Mus musculus Camk1d, Calcium/calmodulin-dependent protein kinase type 1D

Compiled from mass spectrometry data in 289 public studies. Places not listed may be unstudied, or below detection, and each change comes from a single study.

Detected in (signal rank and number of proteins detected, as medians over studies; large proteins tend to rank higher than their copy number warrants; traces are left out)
- midbrain  no. 840 of 5100 (1 study)
- hippocampal CA pyramidal cell layer  no. 830 of 3800 (1 study)
- hippocampus  no. 880 of 4000 (46 studies, middle half 640 to 1100)
- spinal cord macrophages  no. 1300 of 8400 (1 study)
- distal colon  no. 1200 of 6000 (1 study)
- prefrontal cortex  no. 1200 of 5600 (4 studies, 900 to 1500)
- thalamus  no. 1100 of 5200 (2 studies, 790 to 1500)
- dorsal root ganglion macrophages  no. 720 of 1900 (1 study)
- frontal cortex  no. 1200 of 5400 (2 studies, 910 to 1600)
- striatum  no. 1200 of 5400 (8 studies, middle half 940 to 1300)
- corpus callosum  no. 1200 of 5100 (2 studies, 1100 to 1300)
- cerebral cortex  no. 1200 of 4800 (14 studies, middle half 1100 to 1500)
- caudate putamen  no. 680 of 1500 (1 study)
- hippocampal neurons  no. 1600 of 8000 (1 study)
- ileum  no. 1400 of 6100 (1 study)
- Hoxb8-derived neutrophils  no. 1200 of 3900 (1 study)
- small intestine epithelium  no. 1300 of 4900 (1 study)
- peripheral nerve  no. 1100 of 2900 (1 study)
- proximal colon  no. 1500 of 5900 (1 study)
- iKras PDAC cells  no. 1500 of 5100 (1 study)
- preosteoclasts  no. 1500 of 5600 (1 study)
- motor cortex  no. 940 of 2100 (1 study)
- peritoneal macrophages  no. 1700 of 6800 (1 study)
- MutuDC cells  no. 1700 of 6400 (1 study)
- cortex  no. 1400 of 4200 (3 studies, 560 to 1400)
- nucleus accumbens  no. 920 of 1900 (3 studies, 790 to 1500)
- intestinal crypts  no. 1400 of 4100 (1 study)
- hippocampal graft (Homo sapiens with Mus musculus)  no. 1900 of 7600 (1 study)
- neural retina  no. 1800 of 6200 (2 studies, 1600 to 1900)
- bone marrow monocytes  no. 1400 of 4100 (1 study)
- medial forebrain bundle  no. 860 of 1500 (1 study)
- olfactory bulb  no. 1600 of 4800 (2 studies, 1200 to 1900)
- brain  no. 1500 of 4400 (41 studies, middle half 1100 to 1800)
- dentate gyrus granule cell layer  no. 1400 of 3700 (1 study)
- hippocampal slice culture  no. 960 of 1800 (1 study)
- retina  no. 1600 of 4800 (9 studies, middle half 1400 to 1800)
- splenic red pulp macrophages  no. 1900 of 6400 (1 study)
- forebrain  no. 2000 of 7600 (1 study)
- neuroblastoma tumor  no. 2200 of 8200 (2 studies, 2100 to 2200)
- spinal cord  no. 1400 of 3400 (4 studies, 1100 to 1800)
- cultured microglia  no. 2100 of 7000 (1 study)
- cortico-hippocampal neurons  no. 1600 of 3800 (1 study)
- ventral mesencephalon  no. 990 of 1500 (1 study)
- microglia  no. 2000 of 6100 (8 studies, middle half 1200 to 2600)
- pancreatic cancer organoids  no. 1900 of 5100 (1 study)
- colon (Mus musculus with Citrobacter rodentium)  no. 1800 of 4700 (1 study)
- cerebellum  no. 2000 of 5700 (6 studies, 1500 to 3300)
- dentate gyrus  no. 1700 of 3800 (2 studies)
- intestine  no. 2500 of 7800 (2 studies, 2200 to 2800)
- cecum  no. 1900 of 4200 (1 study)
- pancreas  no. 2500 of 7400 (2 studies, 2400 to 2500)
- forebrain excitatory neurons  no. 2000 of 4700 (1 study)
- NSC-34 cells  no. 2500 of 6300 (1 study)
- medial prefrontal cortex  no. 1500 of 2400 (1 study)
- cultured hippocampal neurons  no. 2100 of 4400 (1 study)
- hypothalamus  no. 2200 of 5000 (6 studies, 1100 to 4100)
- Hoxb8 progenitor cells  no. 2200 of 4800 (1 study)
- brainstem  no. 2300 of 5000 (2 studies, 2100 to 2400)
- naive CD4+ T cells  no. 2100 of 4200 (2 studies, 1900 to 2300)
- saliva  no. 1700 of 2700 (1 study)
- colon  no. 2200 of 4400 (8 studies, middle half 2100 to 2800)
- primary neurons  no. 3200 of 9200 (1 study)
- paw skin  no. 2800 of 6900 (2 studies, 2700 to 3000)
- sciatic nerve  no. 2700 of 6400 (5 studies, 1600 to 3100)
- intestinal organoids  no. 2500 of 5300 (2 studies, 2400 to 2600)
- colon epithelium (Mus musculus with Citrobacter rodentium)  no. 2800 of 6300 (1 study)
- activated CD4+ T cells  no. 2400 of 4600 (2 studies, 2200 to 2500)
- spleen T cells  no. 2100 of 3300 (1 study)
- bone marrow-derived macrophages  no. 2900 of 6300 (6 studies, 1100 to 3400)
- activated B cells  no. 3300 of 7800 (2 studies, 2500 to 4000)
- ventral tegmental area  no. 2100 of 3200 (1 study)
- mixed forebrain culture  no. 2100 of 3300 (1 study)
- Hoxb8-derived macrophages  no. 2700 of 5100 (2 studies, 2400 to 3000)
- ML-1 cells  no. 3100 of 7000 (1 study)
- cortical GFP-negative cells  no. 2400 of 3900 (2 studies, 2100 to 2600)
- pancreatic cancer cells  no. 3200 of 7100 (1 study)
- bone marrow inflammatory monocytes  no. 3100 of 6700 (1 study)
- B cells  no. 3200 of 6800 (2 studies, 2600 to 3700)
- peritoneal exudate cells  no. 2600 of 4700 (1 study)
- cytotoxic T cells  no. 2700 of 5000 (1 study)
- alveolar macrophages  no. 2400 of 4000 (1 study)
- embryonic fibroblasts  no. 3200 of 6800 (7 studies, 2200 to 5200)
- colon epithelial cells  no. 2900 of 5800 (4 studies, 2100 to 3500)
- small intestine  no. 3000 of 6000 (2 studies, 2900 to 3100)
- immortalized macrophages  no. 2700 of 4900 (1 study)
- cortical neurons  no. 2900 of 5500 (6 studies, 2100 to 4500)
- cortical astrocytes  no. 3200 of 6500 (1 study)
- marginal zone B cells  no. 2800 of 4900 (1 study)
- lung  no. 3400 of 7100 (2 studies, 1800 to 5000)
- splenic marginal zone B cells  no. 2800 of 4900 (1 study)
- liver  no. 3600 of 7900 (3 studies, 3300 to 3600)
- spleen B cells  no. 3200 of 5900 (2 studies, 3000 to 3300)
- γδT17 cells  no. 3200 of 6100 (1 study)
- J774A.1 cells  no. 3200 of 5900 (1 study)
- BV-2 cells  no. 3700 of 8100 (1 study)
- CD8+ T cells  no. 3500 of 7100 (5 studies, 2900 to 5000)
- thymus  no. 3700 of 7800 (3 studies, 1400 to 4300)
- blood myeloid cells  no. 3300 of 6000 (1 study)
- intestinal epithelial cells  no. 3700 of 7300 (1 study)
- RAW264.7 cells  no. 3400 of 6200 (1 study)
- CD4+ T cells  no. 3700 of 7100 (4 studies, 2900 to 4900)
- circle of Willis  no. 2800 of 4000 (1 study)
- blood progenitor cells  no. 4000 of 8300 (1 study)
- dorsal root ganglion  no. 4200 of 8800 (2 studies, 3200 to 5100)
- spleen  no. 3900 of 7500 (9 studies, middle half 2200 to 4200)
- cortical neurons (Mus musculus with West Nile virus)  no. 3100 of 4800 (1 study)
- large intestine  no. 3800 of 7300 (1 study)
- naive CD8+ T cells  no. 3100 of 4700 (2 studies, 2800 to 3300)
- right atrium  no. 3400 of 5500 (2 studies, 3100 to 3700)
- natural killer cells  no. 3200 of 4600 (1 study)
- peritoneal mast cells  no. 3200 of 4700 (1 study)
- visceral adipose tissue  no. 3800 of 6300 (2 studies, 2400 to 5100)
- subcutaneous adipose tissue  no. 3800 of 6200 (2 studies, 2200 to 5300)
- N9 microglia  no. 3800 of 6300 (1 study)
- LLC cells  no. 3600 of 5500 (1 study)
- NIH-3T3 cells  no. 3800 of 6200 (2 studies, 3600 to 4100)
- left atrium  no. 3600 of 5500 (1 study)
- spermatogonia  no. 4400 of 7300 (1 study)
- embryonic stem cells  no. 3900 of 5700 (1 study)
- forearm bone  no. 4200 of 6400 (1 study)
- T cells  no. 4200 of 6100 (3 studies, 2800 to 5100)
- pelvis  no. 4200 of 6100 (1 study)
- gonadal white adipocytes  no. 4700 of 7600 (1 study)
- pluripotent stem cells  no. 4700 of 7000 (1 study)

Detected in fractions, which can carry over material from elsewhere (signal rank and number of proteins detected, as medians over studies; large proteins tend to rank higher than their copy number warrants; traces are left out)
- pancreas, peptide fraction (molecular weight cut-off filtrate)  no. 150 of 510 (1 study)
- hippocampus, cytosol  no. 740 of 7800 (1 study)
- striatum, synaptosomes  no. 840 of 7800 (1 study)
- cerebral cortex, cytosol  no. 1000 of 8200 (1 study)
- cerebral cortex, synaptoneurosomes  no. 1200 of 8600 (1 study)
- brain, synaptoneurosomes  no. 830 of 4300 (1 study)
- hippocampus, synaptosomes  no. 1100 of 6400 (2 studies, 910 to 1400)
- cerebral cortex, synaptosomes  no. 1400 of 6400 (2 studies, 1200 to 1600)
- brain, membranes  no. 1300 of 4600 (1 study)
- bone marrow, cytoplasm  no. 2200 of 7300 (1 study)

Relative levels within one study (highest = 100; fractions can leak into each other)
- right atrium 100, left atrium 48
- brain 100, liver 25, kidney 15
- thymus 100, spleen 60
- cultured microglia 100, microglia 51, BV-2 cells 27
- hippocampus 100, cerebral cortex 68, cerebellum 30
- brain 100, liver 20, kidney 19
- brain 100, small intestine 54, large intestine 45, spleen 20, down to lung 9
- dorsal spinal cord 100, sciatic nerve 49, paw skin 48, dorsal root ganglion 38
- hippocampus 100, septum 92, frontal cortex 72, striatum 59, down to cerebellum 33

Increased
- 4 weeks vs 1 week of age [brain of C57BL/6J mice]: 1.5-fold (n=9)
- high-fat diet vs normal chow diet [interscapular brown adipose tissue of mice]: 1.4-fold (n=4)
- day 3 vs day 0 of reprogramming, wild-type [mouse embryonic fibroblasts and early iPSC colonies during reprogramming with Yamanaka factors]: 2.8-fold (n=3)
- day 3 vs day 0 of reprogramming, CYLD-deficient [mouse embryonic fibroblasts and early iPSC colonies during reprogramming with Yamanaka factors]: 4.1-fold (n=3)
- day 4 neutrophils vs day 0 progenitors, control cells [neutrophils differentiated from mouse Hoxb8 cells for 4 days vs mouse Hoxb8 cell-derived progenitors, before differentiation]: 2.9-fold (n=3)
- differentiated enterocyte-like state (Wnt inhibition with IWP-2) vs crypt-like state (Wnt stimulation with CHIR99021) [mini-gut organoids grown from mouse Lgr5+ intestinal stem cells in Matrigel]: 2.4-fold (n=3)
- differentiated (Wnt inhibition, IWP-2) vs crypt-like (Wnt stimulation, CHIR99021) [mini-gut organoids grown in Matrigel from mouse Lgr5+ intestinal stem cells]: 2.3-fold (n=3)
- liver-specific Uox knockout vs control [kidney of mice with hepatocyte-specific Uox deletion and control mice]: 2.5-fold (n=6)
- CCl4 vs olive oil control [liver of male C57BL/6 mice]: 1.4-fold (n=3)
- E15.5 vs E14 [neocortex lysate of CD-1 mice]: 1.9-fold (n=3)
- P0 vs E17 [neocortex lysate of CD-1 mice]: 1.7-fold (n=3)
- 14-week-old vs 4-week-old females [sciatic nerve of C57BL/6J mice]: 1.9-fold (n=3)
- 4 weeks vs 1 week of age [spleen of C57BL/6J mice]: 2-fold (n=10)

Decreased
- LPS + IL-4 stimulation vs naive [primary B cells from mouse lymph nodes, activated in culture]: 2.4-fold (n=3)
- activated vs naive [primary B cells from mouse lymph nodes]: 4.6-fold (n=3)
- LPS and IL-4 (24 h) vs naive [CD19+ B cells sorted from lymph nodes of adult C57BL/6 mice]: 2.4-fold (n=3)
- anti-CD40 + IL-4 (40 h) vs naive [B cells purified from lymph nodes of adult C57BL/6 mice]: 3.2-fold (n=3)
- anti-IgM (40 h) vs naive [B cells purified from lymph nodes of adult C57BL/6 mice]: 3.9-fold (n=3)
- anti-IgM + anti-CD40 (40 h) vs naive [B cells purified from lymph nodes of adult C57BL/6 mice]: 5-fold (n=3)
- anti-IgM + anti-CD40 + IL-4 (40 h) vs naive [B cells purified from lymph nodes of adult C57BL/6 mice]: 5.5-fold (n=3)
- anti-IgM + IL-4 (40 h) vs naive [B cells purified from lymph nodes of adult C57BL/6 mice]: 6.7-fold (n=3)
- chronic inflammation vs control, in CD11b-low precursors [Ly6C-high CD11b-low monocytes (homeostatic osteoclast precursors) sorted from bone marrow of mice]: 2.4-fold (n=4)
- leukemia with heterozygous mutant IL7R vs control pro/pre-B cells [sorted CD45-intermediate B220-intermediate IgM-negative pro- and pre-B cell precursors from bone marrow of mice]: 1.7-fold (n=3)
- Acly shRNA knockdown vs control [mouse C3H10T1/2 cells]: 2.2-fold (n=3)
- CD3/CD28 activation for 48 h vs non-stimulated, empty vector [primary CD4+ T cells from mice transduced with an empty vector]: 1.7-fold (n=4)
- CD3/CD28 stimulation for 48 h vs not stimulated, Foxk1 knockout [CD8+ T cells from wild-type mice]: 2-fold (n=4)
- 72 h of epiblast-like cell induction vs untreated [mouse embryonic stem cells (E14TG2a) differentiated towards epiblast-like cells]: 1.6-fold (n=4)
- LPS (6 h) vs untreated [immortalized mouse macrophages (wild type)]: 2-fold (n=3)
- LPS (24 h) vs untreated [immortalized mouse macrophages (wild type)]: 2.2-fold (n=3)
- LPS (6 h) vs untreated, in MARCKS knockout cells [immortalized mouse macrophages with CRISPR MARCKS knockout]: 1.8-fold (n=3)
- LPS (24 h) vs untreated, in MARCKS knockout cells [immortalized mouse macrophages with CRISPR MARCKS knockout]: 2-fold (n=3)
- tirapazamine-resistant subline (kept in 5 µM tirapazamine) vs parental line [mouse MH22a hepatoma cells]: 1.6-fold (n=3)
- CpG vs mock [MutuDC dendritic cell line from mouse]: 1.6-fold (n=3)
- zygotene vs leptotene spermatocytes [sorted male germ cells from mouse testis]: 4.9-fold (n=3)

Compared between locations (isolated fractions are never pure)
- CD11b-high vs CD11b-low precursors, both from control mice [Mus musculus bone marrow monocytes]: 2.4-fold higher (n=4)
- isolated brain endothelial cells vs full brain tissue [Mus musculus]: 24-fold lower (n=4)
- cerebellum vs frontal cortex [Mus musculus]: 2.1-fold lower (n=8)
- dentate gyrus granule cells vs CA pyramidal cells [Mus musculus]: 1.9-fold lower (n=2)
- dorsal spinal cord vs dorsal root ganglia [Mus musculus]: 2.7-fold higher (n=6)
- hippocampus vs cerebral cortex [Mus musculus]: 2-fold higher (n=16)
- kidney vs brain [Mus musculus]: 6.6-fold lower (n=2)
- kidney vs brain [Mus musculus]: 5.4-fold lower (n=2)
- liver vs brain [Mus musculus]: 3.9-fold lower (n=2)
- liver vs brain [Mus musculus]: 5.1-fold lower (n=2)
- pDC vs cDC1 [Mus musculus]: 3-fold lower (n=4)
- outer nuclear layer vs photoreceptor segments, in control mice [Mus musculus]: 2.8-fold lower (n=6)

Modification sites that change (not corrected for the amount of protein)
- S154 phosphorylation (Q8BW96): pilocarpine-induced status epilepticus vs mock treatment, both 24 h after, diazepam given to both [hippocampus of adult male C57BL/6N mice]: 2.2-fold higher (n=4)